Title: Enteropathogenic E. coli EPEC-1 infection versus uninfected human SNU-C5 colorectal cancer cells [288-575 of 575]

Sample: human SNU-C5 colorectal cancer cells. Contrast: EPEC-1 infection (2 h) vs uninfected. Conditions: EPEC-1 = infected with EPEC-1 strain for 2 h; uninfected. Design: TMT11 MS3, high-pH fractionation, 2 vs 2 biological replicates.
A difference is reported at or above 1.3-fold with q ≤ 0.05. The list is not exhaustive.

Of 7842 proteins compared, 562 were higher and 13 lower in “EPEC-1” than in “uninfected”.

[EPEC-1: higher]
  efeO [34-fold, 2/2 agree]
  ppiB [34-fold, 2/2 agree]
  xthA [34-fold, 2/2 agree]
  infB [34-fold, 2/2 agree]
  fepA [34-fold, 2/2 agree]
  rne [34-fold, 2/2 agree]
  purH [34-fold, 2/2 agree]
  carB [33-fold, 2/2 agree]
  glnA [33-fold, 2/2 agree]
  prfC [33-fold, 2/2 agree]
  purD [33-fold, 2/2 agree]
  fabG [33-fold, 2/2 agree]
  guaA [33-fold, 2/2 agree]
  hisF [33-fold, 2/2 agree]
  nrdD [33-fold, 2/2 agree]
  prfB [33-fold, 2/2 agree]
  dacC [33-fold, 2/2 agree]
  ffh [33-fold, 2/2 agree]
  menB [33-fold, 2/2 agree]
  sucC [32-fold, 2/2 agree]
  topA [32-fold, 2/2 agree]
  manZ [32-fold, 2/2 agree]
  secA [32-fold, 2/2 agree]
  purE [32-fold, 2/2 agree]
  mrcB [32-fold, 2/2 agree]
  gfcE [32-fold, 2/2 agree]
  galF [32-fold, 2/2 agree]
  secD [31-fold, 2/2 agree]
  ompF [31-fold, 2/2 agree]
  glpT [31-fold, 2/2 agree]
  glpA [31-fold, 2/2 agree]
  serC [30-fold, 2/2 agree]
  rpsH [30-fold, 2/2 agree]
  modA [30-fold, 2/2 agree]
  pntA [30-fold, 2/2 agree]
  gnd [30-fold, 2/2 agree]
  narG [30-fold, 2/2 agree]
  pdxJ [30-fold, 2/2 agree]
  fabZ [30-fold, 2/2 agree]
  trpB [30-fold, 2/2 agree]
  fabI [29-fold, 2/2 agree]
  cmk [29-fold, 2/2 agree]
  pheT [29-fold, 2/2 agree]
  guaB [29-fold, 2/2 agree]
  glyS [29-fold, 2/2 agree]
  hisJ [29-fold, 2/2 agree]
  rodZ [29-fold, 2/2 agree]
  mreB [28-fold, 2/2 agree]
  ilvC [28-fold, 2/2 agree]
  glyQ [28-fold, 2/2 agree]
  iscS [28-fold, 2/2 agree]
  map [28-fold, 2/2 agree]
  rsfS [28-fold, 2/2 agree]
  dacA [28-fold, 2/2 agree]
  lipA [28-fold, 2/2 agree]
  dnaJ [27-fold, 2/2 agree]
  pykA [27-fold, 2/2 agree]
  thrS [27-fold, 2/2 agree]
  uxuA [27-fold, 2/2 agree]
  cysB [27-fold, 2/2 agree]
  asnS [27-fold, 2/2 agree]
  ygiF [27-fold, 2/2 agree]
  ygiC [27-fold, 2/2 agree]
  gpmA [27-fold, 2/2 agree]
  surA [27-fold, 2/2 agree]
  ilvD [27-fold, 2/2 agree]
  hisS [26-fold, 2/2 agree]
  rplB [26-fold, 2/2 agree]
  ybaB [26-fold, 2/2 agree]
  yhbY [26-fold, 2/2 agree]
  katG [26-fold, 2/2 agree]
  gfcC [26-fold, 2/2 agree]
  yggX [26-fold, 2/2 agree]
  bamD [26-fold, 2/2 agree]
  yggE [26-fold, 2/2 agree]
  hmp [26-fold, 2/2 agree]
  lepA [26-fold, 2/2 agree]
  glpK [26-fold, 2/2 agree]
  dolP [25-fold, 2/2 agree]
  pstS [25-fold, 2/2 agree]
  yajG [25-fold, 2/2 agree]
  metG [25-fold, 2/2 agree]
  glgC [25-fold, 2/2 agree]
  acnB [25-fold, 2/2 agree]
  yidC [25-fold, 2/2 agree]
  ompA [25-fold, 2/2 agree]
  ybeZ [24-fold, 2/2 agree]
  phoU [24-fold, 2/2 agree]
  ettA [24-fold, 2/2 agree]
  thrC [24-fold, 2/2 agree]
  oppA [24-fold, 2/2 agree]
  pepA [24-fold, 2/2 agree]
  argP [24-fold, 2/2 agree]
  glnK [24-fold, 2/2 agree]
  rapA [24-fold, 2/2 agree]
  artI [24-fold, 2/2 agree]
  fes [24-fold, 2/2 agree]
  mrp [24-fold, 2/2 agree]
  glk [23-fold, 2/2 agree]
  uspG [23-fold, 2/2 agree]
  livK [23-fold, 2/2 agree]
  yibT [23-fold, 2/2 agree]
  mlaD [23-fold, 2/2 agree]
  feoA [23-fold, 2/2 agree]
  pckA [23-fold, 2/2 agree]
  deaD [23-fold, 2/2 agree]
  metK [23-fold, 2/2 agree]
  gnsA [23-fold, 2/2 agree]
  tatA [23-fold, 2/2 agree]
  fre [23-fold, 2/2 agree]
  galU [23-fold, 2/2 agree]
  valS [23-fold, 2/2 agree]
  ispB [23-fold, 2/2 agree]
  ghrB [23-fold, 2/2 agree]
  rplK [23-fold, 2/2 agree]
  rlmL [23-fold, 2/2 agree]
  zapG [23-fold, 2/2 agree]
  cysI [22-fold, 2/2 agree]
  ftnA [22-fold, 2/2 agree]
  speD [22-fold, 2/2 agree]
  hemE [22-fold, 2/2 agree]
  rnb [22-fold, 2/2 agree]
  cysD [22-fold, 2/2 agree]
  bglX [22-fold, 2/2 agree]
  fabD [22-fold, 2/2 agree]
  thrA [22-fold, 2/2 agree]
  gadB [22-fold, 2/2 agree]
  hflK [22-fold, 2/2 agree]
  yqhD [22-fold, 2/2 agree]
  ppiD [22-fold, 2/2 agree]
  nrdB [21-fold, 2/2 agree]
  glmU [21-fold, 2/2 agree]
  pyrG [21-fold, 2/2 agree]
  pepD [21-fold, 2/2 agree]
  ibpA [21-fold, 2/2 agree]
  cysS [21-fold, 2/2 agree]
  rpsM [21-fold, 2/2 agree]
  mdoD [21-fold, 2/2 agree]
  dsbC [21-fold, 2/2 agree]
  ddlA [21-fold, 2/2 agree]
  uvrY [21-fold, 2/2 agree]
  rho [21-fold, 2/2 agree]
  rplQ [21-fold, 2/2 agree]
  damX [20-fold, 2/2 agree]
  aspA [20-fold, 2/2 agree]
  purB [20-fold, 2/2 agree]
  clpB [20-fold, 2/2 agree]
  gmhA [20-fold, 2/2 agree]
  ilvE [20-fold, 2/2 agree]
  hldE [20-fold, 2/2 agree]
  ptrA [20-fold, 2/2 agree]
  galM [20-fold, 2/2 agree]
  hemX [20-fold, 2/2 agree]
  fmt [20-fold, 2/2 agree]
  gltX [20-fold, 2/2 agree]
  tsx [20-fold, 2/2 agree]
  asnB [20-fold, 2/2 agree]
  fklB [19-fold, 2/2 agree]
  waaY [19-fold, 2/2 agree]
  frsA [19-fold, 2/2 agree]
  dapB [19-fold, 2/2 agree]
  kbl [19-fold, 2/2 agree]
  yfbU [19-fold, 2/2 agree]
  gltI [18-fold, 2/2 agree]
  pyrI [18-fold, 2/2 agree]
  sppA [18-fold, 2/2 agree]
  narH [18-fold, 2/2 agree]
  gudD [18-fold, 2/2 agree]
  leuD [18-fold, 2/2 agree]
  miaB [18-fold, 2/2 agree]
  lptD [18-fold, 2/2 agree]
  greA [18-fold, 2/2 agree]
  trpS [18-fold, 2/2 agree]
  zwf [18-fold, 2/2 agree]
  rcsF [18-fold, 2/2 agree]
  maeA [17-fold, 2/2 agree]
  murE [17-fold, 2/2 agree]
  yjiA [17-fold, 2/2 agree]
  hslO [17-fold, 2/2 agree]
  accA [17-fold, 2/2 agree]
  cnoX [17-fold, 2/2 agree]
  arcA [17-fold, 2/2 agree]
  pyrE [17-fold, 2/2 agree]
  dksA [17-fold, 2/2 agree]
  fabH [17-fold, 2/2 agree]
  malP [16-fold, 2/2 agree]
  gshB [16-fold, 2/2 agree]
  mnmG [16-fold, 2/2 agree]
  nfo [16-fold, 2/2 agree]
  yibL [16-fold, 2/2 agree]
  wecC [16-fold, 2/2 agree]
  ybiT [16-fold, 2/2 agree]
  gshA [16-fold, 2/2 agree]
  ispG [15-fold, 2/2 agree]
  ppc [15-fold, 2/2 agree]
  pmbA [15-fold, 2/2 agree]
  gldA [15-fold, 2/2 agree]
  nrdE [15-fold, 2/2 agree]
  hflX [15-fold, 2/2 agree]
  mdoG [15-fold, 2/2 agree]
  rnr [15-fold, 2/2 agree]
  pgl [15-fold, 2/2 agree]
  alaS [15-fold, 2/2 agree]
  galE [15-fold, 2/2 agree]
  ftsY [15-fold, 2/2 agree]
  crp [15-fold, 2/2 agree]
  nuoC [15-fold, 2/2 agree]
  clpX [15-fold, 2/2 agree]
  proA [15-fold, 2/2 agree]
  prc [15-fold, 2/2 agree]
  putA [15-fold, 2/2 agree]
  rpiA [15-fold, 2/2 agree]
  ndh [14-fold, 2/2 agree]
  yicC [14-fold, 2/2 agree]
  lon [14-fold, 2/2 agree]
  dnaA [14-fold, 2/2 agree]
  exbB [14-fold, 2/2 agree]
  ushA [14-fold, 2/2 agree]
  yeaR [14-fold, 2/2 agree]
  metN [14-fold, 2/2 agree]
  lexA [14-fold, 2/2 agree]
  rapZ [14-fold, 2/2 agree]
  nirB [14-fold, 2/2 agree]
  tolB [14-fold, 2/2 agree]
  spoT [13-fold, 2/2 agree]
  agp [13-fold, 2/2 agree]
  solA [13-fold, 2/2 agree]
  rplY [13-fold, 2/2 agree]
  pheA [13-fold, 2/2 agree]
  mukF [13-fold, 2/2 agree]
  bamB [13-fold, 2/2 agree]
  ybgI [13-fold, 2/2 agree]
  gpsA [13-fold, 2/2 agree]
  ndk [12-fold, 2/2 agree]
  ung [12-fold, 2/2 agree]
  moaB [12-fold, 2/2 agree]
  purR [12-fold, 2/2 agree]
  ribA [12-fold, 2/2 agree]
  yhhX [12-fold, 2/2 agree]
  yafJ [11-fold, 2/2 agree]
  pepT [11-fold, 2/2 agree]
  sseA [11-fold, 2/2 agree]
  acnA [11-fold, 2/2 agree]
  asnA [11-fold, 2/2 agree]
  eda [11-fold, 2/2 agree]
  manB [11-fold, 2/2 agree]
  purT [11-fold, 2/2 agree]
  tatB [11-fold, 2/2 agree]
  yqjH [11-fold, 2/2 agree]
  parC [10-fold, 2/2 agree]
  fdoG [9.7-fold, 2/2 agree]
  sufC [9.2-fold, 2/2 agree]
  aas [9.2-fold, 2/2 agree]
  bcsB [9-fold, 2/2 agree]
  allR [9-fold, 2/2 agree]
  cysH [8.8-fold, 2/2 agree]
  metH [8.8-fold, 2/2 agree]
  ispA [8.7-fold, 2/2 agree]
  rlmI [8.7-fold, 2/2 agree]
  rph [8.4-fold, 2/2 agree]
  gltD [8.3-fold, 2/2 agree]
  mfd [8.3-fold, 2/2 agree]
  ybiB [7.8-fold, 2/2 agree]
  nadC [7.7-fold, 2/2 agree]
  plsB [7.6-fold, 2/2 agree]
  rbsB [7.5-fold, 2/2 agree]
  sohB [7.4-fold, 2/2 agree]
  ycfH [7.2-fold, 2/2 agree]
  ompR [7.2-fold, 2/2 agree]
  moeB [7.2-fold, 2/2 agree]
  sdaB [7.1-fold, 2/2 agree]
  rlmE [7-fold, 2/2 agree]
  murA [7-fold, 2/2 agree]
  fucO [6.9-fold, 2/2 agree]
  ycgL [6.8-fold, 2/2 agree]
  iscR [6.5-fold, 2/2 agree]
  hinT [6.2-fold, 2/2 agree]
  cysJ [6.2-fold, 2/2 agree]
  pflA [6-fold, 2/2 agree]
  polA [5.7-fold, 2/2 agree]
  pgi [5.5-fold, 2/2 agree]
  hisD [4.8-fold, 2/2 agree]
  proV [4.7-fold, 2/2 agree]
  engB [4.6-fold, 2/2 agree]
  pth [4.5-fold, 2/2 agree]
  yheS [4.3-fold, 2/2 agree]
  BHLHE40 from Homo sapiens [3.8-fold, 2/2 agree]
  PLAU from Homo sapiens [1.9-fold, 2/2 agree]